**lpxA (Acyl-[acyl-carrier-protein]--UDP-N-acetylglucosamine O-acyltransferase), Pseudomonas aeruginosa**

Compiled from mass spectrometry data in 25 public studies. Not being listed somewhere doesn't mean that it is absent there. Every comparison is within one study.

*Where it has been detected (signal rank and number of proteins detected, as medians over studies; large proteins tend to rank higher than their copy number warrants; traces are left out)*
  cultured cells (Pseudomonas aeruginosa with Pseudomonas phage phiKZ) | no. 360 of 3000 (2 studies, 260 to 460)
  cultured cells (Pseudomonas aeruginosa with Pseudomonas phage WCHPA-P1) | no. 520 of 3400 (1 study)
  cultured cells | no. 760 of 2700 (19 studies, middle half 580 to 1100)
  intracellular in epithelial cells (Pseudomonas aeruginosa with Homo sapiens) | no. 1200 of 4200 (1 study)

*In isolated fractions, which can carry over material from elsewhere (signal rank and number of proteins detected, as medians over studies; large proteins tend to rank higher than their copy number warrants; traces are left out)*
  cultured cells, extracellular vesicles | no. 140 of 1800 (1 study)
  cultured cells, soluble fraction | no. 560 of 2200 (1 study)
  cultured cells, membranes | no. 900 of 3600 (1 study)

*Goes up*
  oxaborole-resistant mutant 10 vs wild type, in Pseudomonas aeruginosa cultured in LB medium to early stationary phase: 2-fold (n=4)
  oxaborole-resistant mutant 11 vs wild type, in Pseudomonas aeruginosa cultured in LB medium to early stationary phase: 1.6-fold (n=4)
  nutrient-replete growth vs 48 h nitrogen starvation, in Pseudomonas aeruginosa UCBPP-PA14 cells in MOPS minimal medium: 2.1-fold (n=4)

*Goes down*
  6 h vs 1 h of growth, in Pseudomonas aeruginosa PA14 liquid cultures: 1.8-fold (n=4)
  10 h vs 1 h of growth, in Pseudomonas aeruginosa PA14 liquid cultures: 1.6-fold (n=4)